## CTSK (Cathepsin K) in Equus caballus [A0A9L0QYF4]

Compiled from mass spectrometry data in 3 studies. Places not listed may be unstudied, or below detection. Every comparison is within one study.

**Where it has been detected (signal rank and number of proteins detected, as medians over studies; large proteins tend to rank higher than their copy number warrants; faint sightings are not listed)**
myofibroblasts — #150 of 3200 (1 study)
superficial digital flexor tendon — #1800 of 4600 (1 study)
articular cartilage — #1800 of 3000 (1 study)
common digital extensor tendon — #2100 of 3800 (1 study)
deep digital flexor tendon — #2700 of 3900 (1 study)